# Glucoheptulose

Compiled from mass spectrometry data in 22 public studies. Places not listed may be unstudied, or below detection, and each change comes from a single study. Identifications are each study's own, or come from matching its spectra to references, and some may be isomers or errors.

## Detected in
* liver (Mus musculus) | 3 studies
* leaf (Arabidopsis thaliana) | 2 studies
* seedling shoots (Arabidopsis thaliana) | 1 study
* inflorescence (Arabidopsis thaliana) | 1 study
* root (Arabidopsis thaliana) | 1 study
* cultured cells (Auxenochlorella protothecoides) | 1 study
* duodenum (Canis lupus familiaris) | 1 study
* ileum (Canis lupus familiaris) | 1 study
* colon (Canis lupus familiaris) | 1 study
* rectum (Canis lupus familiaris) | 1 study
* whole body (Drosophila melanogaster) | 1 study
* head (Drosophila melanogaster) | 1 study
* feces (Felis catus) | 1 study
* cerebrospinal fluid (Homo sapiens) | 1 study
* blood serum (Homo sapiens) | 1 study
* PC-3 cells (Homo sapiens) | 1 study
* K562 cells (Homo sapiens) | 1 study
* HEK293 cells (Homo sapiens) | 1 study
* blood plasma (Mirounga angustirostris) | 1 study
* kidney (Mus musculus) | 1 study
* lung (Mus musculus) | 1 study
* bone marrow-derived macrophages (Mus musculus) | 1 study
* blood serum (Mus musculus) | 1 study
* heart (Mus musculus) | 1 study
* whole plant (Oryza sativa) | 1 study
* leaf (Panicum maximum) | 1 study
* feces (Sus scrofa) | 1 study
* feces (Sus scrofa with Escherichia coli) | 1 study
* wine (Vitis vinifera) | 1 study

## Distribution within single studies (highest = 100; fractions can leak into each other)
* Canis lupus familiaris: ileum 100, colon 14, duodenum 12, rectum 11

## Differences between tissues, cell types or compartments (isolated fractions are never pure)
* intestinal contents of healthy adult dogs | ileum vs duodenum | 5.1-fold higher (n=6)